Title: FOXH1 – Forkhead box protein H1 in Homo sapiens

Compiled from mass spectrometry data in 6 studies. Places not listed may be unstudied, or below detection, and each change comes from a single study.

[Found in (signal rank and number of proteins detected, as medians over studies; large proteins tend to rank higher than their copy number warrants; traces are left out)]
  iPSC-derived endothelial cells  rank 4400 of 6700 (1 study)
  iPSC-derived cardiomyocytes  rank 7300 of 11000 (1 study)

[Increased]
  human Ff-I01 iPSCs differentiated into hepatocyte-like cells in 2D culture | day 4 of differentiation vs day 0 iPSCs | 3-fold (n=2)

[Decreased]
  human hiPSC-derived Ngn2-induced neurons vs human hiPSCs | Ngn2-induced neurons (18 days) vs hiPSCs | 5.6-fold (n=2)
  human KOLF2.1J iPSCs differentiated into neurons in culture | day 3 of neuronal differentiation vs undifferentiated iPSCs | 2.1-fold (n=5)
  human KOLF2.1J iPSCs differentiated into neurons in culture | day 14 of neuronal differentiation vs undifferentiated iPSCs | quantified only in day 0 (n=5)
  human Ff-I01 iPSCs differentiated into hepatocyte-like cells in 2D culture | day 13 of differentiation vs day 0 iPSCs | 2.3-fold (n=3)
  human naive pluripotent stem cells differentiated in 2D culture toward trophectoderm | 2% DMSO vs N2B27 medium without DMSO | 2-fold